== Alpha-adducin (add1), Danio rerio [A1A5X4] ==

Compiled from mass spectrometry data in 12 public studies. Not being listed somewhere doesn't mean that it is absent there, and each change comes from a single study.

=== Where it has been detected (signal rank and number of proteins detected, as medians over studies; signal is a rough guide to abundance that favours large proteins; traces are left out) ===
- atrium	#550 of 5300 (1 study)
- ventricle	#550 of 5000 (1 study)
- embryo	#880 of 4600 (2 studies, 800 to 960)
- eye	#760 of 2700 (1 study)
- tectum and habenula	#400 of 720 (1 study)
- heart	#520 of 1200 (1 study)
- telencephalon	#440 of 700 (1 study)
- larval trunk	#1400 of 5700 (1 study)
- PAC2 cells	#1600 of 6400 (1 study)
- endothelial cells	#1000 of 2000 (1 study)
- liver	#2200 of 5200 (1 study)

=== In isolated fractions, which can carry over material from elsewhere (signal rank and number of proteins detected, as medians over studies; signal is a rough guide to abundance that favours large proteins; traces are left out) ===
- lens, nucleus	#450 of 1500 (1 study)

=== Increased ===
- day 28 (late stationary phase) vs day 4 (early exponential phase) — zebrafish PAC2 embryonic cell line cultured cells — 2.5-fold (n=3)
- day 18 (early stationary phase) vs day 7 (mid-exponential phase) — zebrafish PAC2 embryonic cell line cultured cells — 1.7-fold (n=3)

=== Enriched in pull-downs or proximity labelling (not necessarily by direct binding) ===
- fully decellularized vs native whole ventricles — ventricles of adult zebrafish hearts — 3.4-fold (n=3)
- half-decellularized vs native whole ventricles — ventricles of adult zebrafish hearts — 3-fold (n=3)

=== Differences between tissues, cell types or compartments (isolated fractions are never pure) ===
- lens nucleus vs lens cortex — lens of adult wild-type AB zebrafish — 2.3-fold higher (n=3)